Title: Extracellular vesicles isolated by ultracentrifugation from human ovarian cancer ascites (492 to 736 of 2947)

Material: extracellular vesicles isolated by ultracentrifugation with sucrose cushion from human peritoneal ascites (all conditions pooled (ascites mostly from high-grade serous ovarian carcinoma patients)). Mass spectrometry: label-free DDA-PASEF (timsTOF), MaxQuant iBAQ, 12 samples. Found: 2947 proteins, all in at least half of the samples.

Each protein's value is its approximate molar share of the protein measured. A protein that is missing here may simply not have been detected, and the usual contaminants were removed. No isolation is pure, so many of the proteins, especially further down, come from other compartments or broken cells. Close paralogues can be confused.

NINJ1 (Ninjurin-1) — 0.018%, annotated in: cell membrane and synaptic cell membrane
SEC11A (Signal peptidase complex catalytic subunit SEC11A) — 0.018%, annotated in: endoplasmic reticulum
PPP2R1A (Serine/threonine-protein phosphatase 2A 65 kDa regulatory subunit A alpha isoform) — 0.018%, annotated in: cytoplasm and nucleus
FERMT3 (Fermitin family homolog 3) — 0.018%, annotated in: cell projection and podosome
CAPG (Macrophage-capping protein) — 0.018%, annotated in: nucleus and cytoplasm
TPM3 (Tropomyosin alpha-3 chain) — 0.018%, annotated in: cytoplasm and cytoskeleton
BRK1 (Protein BRICK1) — 0.017%, annotated in: cytoplasm and cytoskeleton
SLC44A1 (Choline transporter-like protein 1) — 0.017%, annotated in: cell membrane and mitochondrion
PGD (6-phosphogluconate dehydrogenase, decarboxylating) — 0.017%, annotated in: cytoplasm
ITGAV (Integrin alpha-V) — 0.017%, annotated in: cell membrane and cell junction
LAMP2 (Lysosome-associated membrane glycoprotein 2) — 0.017%, annotated in: lysosome and endosome membrane
TPT1 (Translationally-controlled tumor protein) — 0.017%, annotated in: cytoplasm
CD36 (Platelet glycoprotein 4) — 0.017%, annotated in: cell membrane and membrane raft
DPYSL2 (Dihydropyrimidinase-related protein 2) — 0.017%, annotated in: cytoplasm and cytosol
RPL23 (Large ribosomal subunit protein uL14) — 0.017%, annotated in: cytoplasm
STXBP2 (Syntaxin-binding protein 2) — 0.017%
SERPINB1 (Leukocyte elastase inhibitor) — 0.017%, annotated in: secreted and cytoplasm
IGHV2-5 (Immunoglobulin heavy variable 2-5) — 0.017%, annotated in: secreted and cell membrane
F13A1 (Coagulation factor XIII A chain) — 0.017%, annotated in: cytoplasm and secreted
UBA1 (Ubiquitin-like modifier-activating enzyme 1) — 0.017%, annotated in: cytoplasm and mitochondrion
AHNAK (Neuroblast differentiation-associated protein AHNAK) — 0.017%, annotated in: nucleus
HACD3 (Very-long-chain (3R)-3-hydroxyacyl-CoA dehydratase 3) — 0.017%, annotated in: endoplasmic reticulum
LYN (Tyrosine-protein kinase Lyn) — 0.017%, annotated in: cell membrane and nucleus
CPNE1 (Copine-1) — 0.017%, annotated in: nucleus and cytoplasm
TECR (Very-long-chain enoyl-CoA reductase) — 0.017%, annotated in: endoplasmic reticulum
CYSTM1 (Cysteine-rich and transmembrane domain-containing protein 1) — 0.017%, annotated in: membrane
RFTN1 (Raftlin) — 0.017%, annotated in: cell membrane and cytoplasm
RPS18 (Small ribosomal subunit protein uS13) — 0.017%, annotated in: cytoplasm
PCYOX1 (Prenylcysteine oxidase 1) — 0.017%, annotated in: lysosome
SLC39A7 (Zinc transporter SLC39A7) — 0.017%, annotated in: endoplasmic reticulum and Golgi
RPS17 (Small ribosomal subunit protein eS17) — 0.017%, annotated in: cytoplasm and nucleus
ADAM10 (Disintegrin and metalloproteinase domain-containing protein 10) — 0.017%, annotated in: cell membrane and Golgi
CYBC1 (Cytochrome b-245 chaperone 1) — 0.017%, annotated in: endoplasmic reticulum
CYRIB (CYFIP-related Rac1 interactor B) — 0.017%, annotated in: membrane and mitochondrion
FSCN1 (Fascin) — 0.017%, annotated in: cytoplasm and cytosol
OLFM4 (Olfactomedin-4) — 0.017%, annotated in: secreted and extracellular space
RPS12 (Small ribosomal subunit protein eS12) — 0.017%, annotated in: cytoplasm and nucleus
PSMA6 (Proteasome subunit alpha type-6) — 0.016%, annotated in: cytoplasm and nucleus
LCN2 (Neutrophil gelatinase-associated lipocalin) — 0.016%, annotated in: secreted and cytoplasmic granule lumen
EHD2 (EH domain-containing protein 2) — 0.016%, annotated in: cell membrane and membrane
RPS2 (Small ribosomal subunit protein uS5) — 0.016%, annotated in: cytoplasm and nucleus
ITGA3 (Integrin alpha-3) — 0.016%, annotated in: cell membrane and cell projection
STEAP4 (Metalloreductase STEAP4) — 0.016%, annotated in: cell membrane and Golgi
PRDX5 (Peroxiredoxin-5, mitochondrial) — 0.016%, annotated in: mitochondrion and cytoplasm
GLG1 (Golgi apparatus protein 1) — 0.016%, annotated in: Golgi and cytoplasm
TMBIM1 (Protein lifeguard 3) — 0.016%, annotated in: membrane and lysosome
GNG2 (Guanine nucleotide-binding protein G(I)/G(S)/G(O) subunit gamma-2) — 0.016%, annotated in: cell membrane
NAPA (Alpha-soluble NSF attachment protein) — 0.016%, annotated in: cell membrane
MT-CO2 (Cytochrome c oxidase subunit 2) — 0.016%, annotated in: mitochondrion
AOC3 (Amine oxidase [copper-containing] 3) — 0.016%, annotated in: cell membrane
DSTN (Destrin) — 0.016%
NME1 (Nucleoside diphosphate kinase A) — 0.016%, annotated in: cytoplasm and nucleus
WARS1 (Tryptophan--tRNA ligase, cytoplasmic) — 0.016%, annotated in: cytoplasm
EIF4A1 (Eukaryotic initiation factor 4A-I) — 0.016%, annotated in: cytoplasm and perinuclear region
TAPBP (Tapasin) — 0.016%, annotated in: endoplasmic reticulum
PCMT1 (Protein-L-isoaspartate(D-aspartate) O-methyltransferase) — 0.016%, annotated in: cytoplasm and cytosol
BLVRB (Flavin reductase (NADPH)) — 0.016%, annotated in: cytoplasm
ACTBL2 (Beta-actin-like protein 2) — 0.016%, annotated in: cytoplasm and cytoskeleton
CCT2 (T-complex protein 1 subunit beta) — 0.016%, annotated in: cytoplasm
UGP2 (UTP--glucose-1-phosphate uridylyltransferase) — 0.016%, annotated in: cytoplasm
ATP6V1G1 (V-type proton ATPase subunit G 1) — 0.016%, annotated in: apical cell membrane
SYPL1 (Synaptophysin-like protein 1) — 0.016%, annotated in: cytoplasmic vesicle membrane and melanosome
FCGR3B (Low affinity immunoglobulin gamma Fc region receptor III-B) — 0.015%, annotated in: cell membrane and secreted
PSME1 (Proteasome activator complex subunit 1) — 0.015%
VDAC2 (Non-selective voltage-gated ion channel VDAC2) — 0.015%, annotated in: mitochondrion and membrane
ACTN1 (Alpha-actinin-1) — 0.015%, annotated in: cytoplasm and cytoskeleton
RPL4 (Large ribosomal subunit protein uL4) — 0.015%, annotated in: cytoplasm
AZGP1 (Zinc-alpha-2-glycoprotein) — 0.015%, annotated in: secreted
NAP1L1 (Nucleosome assembly protein 1-like 1) — 0.015%, annotated in: nucleus and melanosome
MPO (Myeloperoxidase) — 0.015%, annotated in: lysosome
TXNDC5 (Thioredoxin domain-containing protein 5) — 0.015%, annotated in: endoplasmic reticulum
SPCS2 (Signal peptidase complex subunit 2) — 0.015%, annotated in: endoplasmic reticulum
ERLIN2 (Erlin-2) — 0.015%, annotated in: endoplasmic reticulum
RPS13 (Small ribosomal subunit protein uS15) — 0.015%, annotated in: cytoplasm and nucleus
DPM3 (Dolichol-phosphate mannosyltransferase subunit 3) — 0.015%, annotated in: endoplasmic reticulum
IGHV1-3 (Immunoglobulin heavy variable 1-3) — 0.015%, annotated in: secreted and cell membrane
BCAM (Basal cell adhesion molecule) — 0.015%, annotated in: cell membrane
ANXA8L1 (Annexin A8-like protein 1) — 0.015%
DDAH2 (Putative hydrolase DDAH2) — 0.015%, annotated in: cytoplasm and mitochondrion
SEPTIN11 (Septin-11) — 0.015%, annotated in: cytoplasm and cytoskeleton
IST1 (IST1 homolog) — 0.015%, annotated in: cytoplasmic vesicle and cytoplasm
RAB35 (Ras-related protein Rab-35) — 0.015%, annotated in: cell membrane and membrane
RPSA (Small ribosomal subunit protein uS2) — 0.015%, annotated in: cell membrane and cytoplasm
TM9SF2 (Transmembrane 9 superfamily member 2) — 0.015%, annotated in: endosome membrane and Golgi
GLO1 (Lactoylglutathione lyase) — 0.015%
KRT18 (Keratin, type I cytoskeletal 18) — 0.015%, annotated in: nucleus and cytoplasm
LAP3 (Cytosol aminopeptidase) — 0.015%, annotated in: cytoplasm
IER3IP1 (Immediate early response 3-interacting protein 1) — 0.015%, annotated in: endoplasmic reticulum
CAND1 (Cullin-associated NEDD8-dissociated protein 1) — 0.015%, annotated in: cytoplasm and nucleus
MLEC (Malectin) — 0.014%, annotated in: endoplasmic reticulum
H3-7 (Histone H3-7) — 0.014%, annotated in: nucleus and chromosome
ABI1 (Abl interactor 1) — 0.014%, annotated in: cytoplasm and nucleus
ALOX15 (Polyunsaturated fatty acid lipoxygenase ALOX15) — 0.014%, annotated in: cytoplasm and cytosol
VSIG4 (V-set and immunoglobulin domain-containing protein 4) — 0.014%, annotated in: membrane
PHGDH (D-3-phosphoglycerate dehydrogenase) — 0.014%
CAPN2 (Calpain-2 catalytic subunit) — 0.014%, annotated in: cytoplasm and cell membrane
TYROBP (TYRO protein tyrosine kinase-binding protein) — 0.014%, annotated in: cell membrane
RPS26/RPS26P11 (Small ribosomal subunit protein eS26) — 0.014%, annotated in: cytoplasm and cytosol
SELENBP1 (Methanethiol oxidase) — 0.014%, annotated in: nucleus and cytoplasm
RAB5B (Ras-related protein Rab-5B) — 0.014%, annotated in: cell membrane and early endosome membrane
NIBAN2 (Protein Niban 2) — 0.014%, annotated in: cytoplasm and cytosol
RPL10 (Large ribosomal subunit protein uL16) — 0.014%, annotated in: cytoplasm
GSTO1 (Glutathione S-transferase omega-1) — 0.014%, annotated in: cytoplasm and cytosol
CYFIP1 (Cytoplasmic FMR1-interacting protein 1) — 0.014%, annotated in: cytoplasm and perinuclear region
LRP1 (Prolow-density lipoprotein receptor-related protein 1) — 0.014%, annotated in: cell membrane and membrane
CD38 (ADP-ribosyl cyclase/cyclic ADP-ribose hydrolase 1) — 0.014%, annotated in: cell surface and membrane
EGFR (Epidermal growth factor receptor) — 0.014%, annotated in: cell membrane and endoplasmic reticulum
ALDOC (Fructose-bisphosphate aldolase C) — 0.014%
IGHV1-2 (Immunoglobulin heavy variable 1-2) — 0.014%, annotated in: secreted and cell membrane
UBE2L3/UBE2L5 (Ubiquitin-conjugating enzyme E2 L3) — 0.013%, annotated in: nucleus and cytoplasm
RPS9 (Small ribosomal subunit protein uS4) — 0.013%, annotated in: cytoplasm and nucleus
KDELR2 (ER lumen protein-retaining receptor 2) — 0.013%, annotated in: endoplasmic reticulum and Golgi
STX4 (Syntaxin-4) — 0.013%, annotated in: cell membrane and cell projection
FOLR1 (Folate receptor alpha) — 0.013%, annotated in: cell membrane and apical cell membrane
CLDN4 (Claudin-4) — 0.013%, annotated in: cell junction and tight junction
VASP (Vasodilator-stimulated phosphoprotein) — 0.013%, annotated in: cytoplasm and cytoskeleton
CD55 (Complement decay-accelerating factor) — 0.013%, annotated in: cell membrane and secreted
CAPN1 (Calpain-1 catalytic subunit) — 0.013%, annotated in: cytoplasm and cell membrane
IDH1 (Isocitrate dehydrogenase [NADP] cytoplasmic) — 0.013%, annotated in: cytoplasm and cytosol
ASS1 (Argininosuccinate synthase) — 0.013%, annotated in: cytoplasm and cytosol
CD63 (CD63 antigen) — 0.013%, annotated in: cell membrane and lysosome
TPM4 (Tropomyosin alpha-4 chain) — 0.013%, annotated in: cytoplasm and cytoskeleton
DHRS7 (Dehydrogenase/reductase SDR family member 7) — 0.013%, annotated in: endoplasmic reticulum
TPBG (Trophoblast glycoprotein) — 0.013%, annotated in: cell membrane
TMEM165 (Putative divalent cation/proton antiporter TMEM165) — 0.013%, annotated in: Golgi
RPL11 (Large ribosomal subunit protein uL5) — 0.013%, annotated in: nucleus and nucleolus
CTSG (Cathepsin G) — 0.013%, annotated in: cell membrane and cytoplasmic granule
SLPI (Antileukoproteinase) — 0.013%, annotated in: secreted
TMED5 (Transmembrane emp24 domain-containing protein 5) — 0.013%, annotated in: endoplasmic reticulum and Golgi
CLDN7 (Claudin-7) — 0.013%, annotated in: cell membrane and basolateral cell membrane
MPP1 (55 kDa erythrocyte membrane protein) — 0.013%, annotated in: cell membrane and cell projection
COPG1 (Coatomer subunit gamma-1) — 0.013%, annotated in: cytoplasm and Golgi
CFHR1 (Complement factor H-related protein 1) — 0.013%, annotated in: secreted
PTGES3 (Prostaglandin E synthase 3) — 0.013%, annotated in: cytoplasm
HCK (Tyrosine-protein kinase HCK) — 0.013%, annotated in: lysosome and membrane
F11R (Junctional adhesion molecule A) — 0.013%, annotated in: cell junction and tight junction
IGKV1-33/IGKV1D-33 (Immunoglobulin kappa variable 1-33) — 0.013%, annotated in: secreted and cell membrane
PEF1 (Peflin) — 0.013%, annotated in: cytoplasm and endoplasmic reticulum
SLC16A3 (Monocarboxylate transporter 4) — 0.013%, annotated in: cell membrane and basolateral cell membrane
PSMA7 (Proteasome subunit alpha type-7) — 0.013%, annotated in: cytoplasm and nucleus
MEST (Mesoderm-specific transcript homolog protein) — 0.013%, annotated in: endoplasmic reticulum
ATP5F1B (ATP synthase F(1) complex subunit beta, mitochondrial) — 0.013%, annotated in: mitochondrion
STXBP3 (Syntaxin-binding protein 3) — 0.013%, annotated in: cytoplasm and cytosol
S100A12 (Protein S100-A12) — 0.012%, annotated in: secreted and cytoplasm
LAMTOR1 (Ragulator complex protein LAMTOR1) — 0.012%, annotated in: lysosome and late endosome membrane
RAB8A (Ras-related protein Rab-8A) — 0.012%, annotated in: cell membrane and Golgi
RPLP0/RPLP0P6 (Large ribosomal subunit protein uL10) — 0.012%, annotated in: nucleus and cytoplasm
ASPH (Aspartyl/asparaginyl beta-hydroxylase) — 0.012%, annotated in: endoplasmic reticulum and sarcoplasmic reticulum membrane
STX7 (Syntaxin-7) — 0.012%, annotated in: early endosome membrane
ATP5MF (ATP synthase F(0) complex subunit f, mitochondrial) — 0.012%, annotated in: mitochondrion
ADGRE5 (Adhesion G protein-coupled receptor E5) — 0.012%, annotated in: cell membrane and secreted
PSME2 (Proteasome activator complex subunit 2) — 0.012%
S100A1 (Protein S100-A1) — 0.012%, annotated in: cytoplasm and sarcoplasmic reticulum
COTL1 (Coactosin-like protein) — 0.012%, annotated in: cytoplasm and cytoskeleton
CD200 (OX-2 membrane glycoprotein) — 0.012%, annotated in: cell membrane
PRKAR1A (cAMP-dependent protein kinase type I-alpha regulatory subunit) — 0.012%, annotated in: cell membrane
COPB1 (Coatomer subunit beta) — 0.012%, annotated in: cytoplasm and Golgi
HLA-H (Putative HLA class I histocompatibility antigen, alpha chain H) — 0.012%, annotated in: cell membrane
ECM1 (Extracellular matrix protein 1) — 0.012%, annotated in: secreted and extracellular space
CNDP2 (Cytosolic non-specific dipeptidase) — 0.012%, annotated in: cytoplasm
TM9SF4 (Transmembrane 9 superfamily member 4) — 0.012%, annotated in: membrane and Golgi
FAP (Prolyl endopeptidase FAP) — 0.012%, annotated in: cell surface and cell membrane
LAMP1 (Lysosome-associated membrane glycoprotein 1) — 0.012%, annotated in: lysosome and endosome membrane
MGST1 (Microsomal glutathione S-transferase 1) — 0.012%, annotated in: endoplasmic reticulum and mitochondrion
RPLP1 (Large ribosomal subunit protein P1) — 0.012%
ABRACL (Costars family protein ABRACL) — 0.012%
ITGB3 (Integrin beta-3) — 0.012%, annotated in: cell membrane and cell projection
CTSB (Cathepsin B) — 0.012%, annotated in: lysosome and melanosome
RAB1B (Ras-related protein Rab-1B) — 0.012%, annotated in: cytoplasm and membrane
TYMP (Thymidine phosphorylase) — 0.012%
VDAC1 (Non-selective voltage-gated ion channel VDAC1) — 0.012%, annotated in: mitochondrion and cell membrane
LXN (Latexin) — 0.012%, annotated in: cytoplasm
HNRNPK (Heterogeneous nuclear ribonucleoprotein K) — 0.012%, annotated in: cytoplasm and nucleus
CDIPT (CDP-diacylglycerol--inositol 3-phosphatidyltransferase) — 0.011%, annotated in: endoplasmic reticulum and cell membrane
EIF3M (Eukaryotic translation initiation factor 3 subunit M) — 0.011%, annotated in: cytoplasm
PTTG1IP (Pituitary tumor-transforming gene 1 protein-interacting protein) — 0.011%, annotated in: membrane and cytoplasm
PHB2 (Prohibitin-2) — 0.011%, annotated in: mitochondrion and cytoplasm
RPL3 (Large ribosomal subunit protein uL3) — 0.011%, annotated in: nucleus and nucleolus
ACSL4 (Long-chain-fatty-acid--CoA ligase 4) — 0.011%, annotated in: mitochondrion and peroxisome
VCL (Vinculin) — 0.011%, annotated in: cell membrane and cell junction
CFI (Complement factor I) — 0.011%, annotated in: secreted and extracellular space
UCHL3 (Ubiquitin carboxyl-terminal hydrolase isozyme L3) — 0.011%, annotated in: cytoplasm
ESYT1 (Extended synaptotagmin-1) — 0.011%, annotated in: endoplasmic reticulum and cell membrane
SCAMP2 (Secretory carrier-associated membrane protein 2) — 0.011%, annotated in: Golgi and recycling endosome membrane
SULT1A3/SULT1A4 (Sulfotransferase 1A3) — 0.011%, annotated in: cytoplasm
RPL21 (Large ribosomal subunit protein eL21) — 0.011%, annotated in: cytoplasm and cytosol
RPS3A (Small ribosomal subunit protein eS1) — 0.011%, annotated in: cytoplasm and nucleus
ARL8B (ADP-ribosylation factor-like protein 8B) — 0.011%, annotated in: late endosome membrane and lysosome
MPDU1 (Mannose-P-dolichol utilization defect 1 protein) — 0.011%, annotated in: membrane
ATP6V1B2 (V-type proton ATPase subunit B, brain isoform) — 0.011%, annotated in: apical cell membrane and melanosome
RAB8B (Ras-related protein Rab-8B) — 0.011%, annotated in: cell membrane and cytoplasmic vesicle
MUC1 (Mucin-1) — 0.011%, annotated in: apical cell membrane and secreted
CD300A (CMRF35-like molecule 8) — 0.011%, annotated in: cell membrane
RPL8 (Large ribosomal subunit protein uL2) — 0.011%, annotated in: cytoplasm
TMEM179B (Transmembrane protein 179B) — 0.011%, annotated in: membrane
ORMDL1 (ORM1-like protein 1) — 0.011%, annotated in: endoplasmic reticulum
AP2A1 (AP-2 complex subunit alpha-1) — 0.011%, annotated in: cell membrane and membrane
CAB39 (Calcium-binding protein 39) — 0.011%, annotated in: cytoplasm
CDC42SE2 (CDC42 small effector protein 2) — 0.011%, annotated in: cytoplasm and cytoskeleton
TXN (Thioredoxin) — 0.011%, annotated in: nucleus and cytoplasm
APOF (Apolipoprotein F) — 0.011%, annotated in: secreted
RPL5 (Large ribosomal subunit protein uL18) — 0.011%, annotated in: cytoplasm and nucleus
MYDGF (Myeloid-derived growth factor) — 0.011%, annotated in: secreted and endoplasmic reticulum
KPNB1 (Importin subunit beta-1) — 0.011%, annotated in: cytoplasm and nucleus
PSMB1 (Proteasome subunit beta type-1) — 0.011%, annotated in: cytoplasm and nucleus
CCT3 (T-complex protein 1 subunit gamma) — 0.011%, annotated in: cytoplasm
MASP1 (Mannan-binding lectin serine protease 1) — 0.011%, annotated in: secreted
ABCC11 (ATP-binding cassette sub-family C member 11) — 0.011%, annotated in: cell membrane and vacuole
PLEKHO2 (Pleckstrin homology domain-containing family O member 2) — 0.011%
IGLV6-57 (Immunoglobulin lambda variable 6-57) — 0.011%, annotated in: secreted and cell membrane
RPS20 (Small ribosomal subunit protein uS10) — 0.011%, annotated in: cytoplasm
FERMT2 (Fermitin family homolog 2) — 0.011%, annotated in: cytoplasm and cell cortex
FAF2 (FAS-associated factor 2) — 0.011%, annotated in: cytoplasm and lipid droplet
ADH5 (Alcohol dehydrogenase class-3) — 0.011%, annotated in: cytoplasm
PGRMC2 (Membrane-associated progesterone receptor component 2) — 0.011%, annotated in: membrane and nucleus
ADD1 (Alpha-adducin) — 0.011%, annotated in: cytoplasm and cytoskeleton
BAIAP2 (BAR/IMD domain-containing adapter protein 2) — 0.011%, annotated in: cytoplasm and membrane
VTA1 (Vacuolar protein sorting-associated protein VTA1 homolog) — 0.011%, annotated in: cytoplasm and endosome membrane
CD276 (CD276 antigen) — 0.011%, annotated in: membrane
ESD (S-formylglutathione hydrolase) — 0.011%, annotated in: cytoplasm and cytoplasmic vesicle
FCGBP (IgGFc-binding protein) — 0.011%, annotated in: secreted
IGHV3-73 (Immunoglobulin heavy variable 3-73) — 0.011%, annotated in: secreted and cell membrane
EPB41 (Protein 4.1) — 0.011%, annotated in: cytoplasm and cytoskeleton
PSMA5 (Proteasome subunit alpha type-5) — 0.011%, annotated in: cytoplasm and nucleus
AP2M1 (AP-2 complex subunit mu) — 0.01%, annotated in: cell membrane and membrane
EHD4 (EH domain-containing protein 4) — 0.01%, annotated in: early endosome membrane and recycling endosome membrane
ARF5 (ADP-ribosylation factor 5) — 0.01%, annotated in: Golgi and cytoplasm
RPL9 (Large ribosomal subunit protein uL6) — 0.01%, annotated in: cytoplasm
EMP3 (Epithelial membrane protein 3) — 0.01%, annotated in: membrane
RAB21 (Ras-related protein Rab-21) — 0.01%, annotated in: endoplasmic reticulum and Golgi
ATP2B1 (Plasma membrane calcium-transporting ATPase 1) — 0.01%, annotated in: cell membrane and basolateral cell membrane
PLPP1 (Phospholipid phosphatase 1) — 0.01%, annotated in: cell membrane and apical cell membrane
UPK1B (Uroplakin-1b) — 0.01%, annotated in: membrane
RPL27 (Large ribosomal subunit protein eL27) — 0.01%, annotated in: cytoplasm and cytosol
ARPC3 (Actin-related protein 2/3 complex subunit 3) — 0.01%, annotated in: cytoplasm and cytoskeleton
ITGAL (Integrin alpha-L) — 0.01%, annotated in: cell membrane
ALDH3B1 (Aldehyde dehydrogenase family 3 member B1) — 0.01%, annotated in: cell membrane
AKR1A1 (Aldo-keto reductase family 1 member A1) — 0.01%, annotated in: cytoplasm and cytosol
ENG (Endoglin) — 0.01%, annotated in: cell membrane
CSNK2A1/CSNK2A3 (Casein kinase II subunit alpha) — 0.01%, annotated in: nucleus
PTP4A2 (Protein tyrosine phosphatase type IVA 2) — 0.01%, annotated in: cell membrane and early endosome
PSMB4 (Proteasome subunit beta type-4) — 0.01%, annotated in: cytoplasm and nucleus
STX12 (Syntaxin-12) — 0.01%, annotated in: endosome membrane and Golgi
MYO1B (Unconventional myosin-Ib) — 0.01%
GOLGA7 (Golgin subfamily A member 7) — 0.01%, annotated in: Golgi